GAGE7 (G antigen 7), Homo sapiens

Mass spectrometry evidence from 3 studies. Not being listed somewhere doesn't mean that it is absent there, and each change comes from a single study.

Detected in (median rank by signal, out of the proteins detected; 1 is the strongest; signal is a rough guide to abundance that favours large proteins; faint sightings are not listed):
- NLF cells — no. 280 of 3600 (1 study)
- AMO-1 cells — no. 1400 of 5300 (1 study)

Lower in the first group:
- human K562 cells stably transduced with a lentiviral vector; LIN28A overexpression vs empty vector: 1.3-fold (n=3)